Bacillus subtilis greA Transcription elongation factor GreA

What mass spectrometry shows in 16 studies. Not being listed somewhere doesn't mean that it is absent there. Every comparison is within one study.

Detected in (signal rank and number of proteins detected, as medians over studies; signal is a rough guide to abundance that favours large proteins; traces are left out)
* spores and germinating cells: #92 of 1500 (1 study)
* pellicle biofilm: #120 of 2500 (1 study)
* cultured cells: #160 of 1600 (9 studies, middle half 110 to 280)
* spores: #190 of 1500 (2 studies, 190 to 200)

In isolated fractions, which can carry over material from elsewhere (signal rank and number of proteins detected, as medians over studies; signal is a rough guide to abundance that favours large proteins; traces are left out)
* cultured cells, culture medium: #98 of 1300 (1 study)
* cultured cells, cytosol: #86 of 930 (2 studies, 69 to 100)
* cultured cells, soluble fraction: #190 of 1700 (1 study)

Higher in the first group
* Bacillus subtilis PY79 wild-type cells | 3% ethanol (60 min) vs untreated | 2.2-fold (n=3)
* Bacillus subtilis PY79 cells with clean deletion of rsbRA-rsbS and all other stressosome components | 3% ethanol (60 min) vs untreated, in stressosome deletion strain | 2.2-fold (n=3)
* Bacillus subtilis PY79 cells with stop codons in rsbRA and rsbS and deletion of other stressosome components | 3% ethanol (60 min) vs untreated, in rsbRA/rsbS stop-codon strain | 2.6-fold (n=3)

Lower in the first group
* Bacillus subtilis 168 cells grown in LB | ymcA deletion vs wild type, late exponential phase | 1.5-fold (n=4)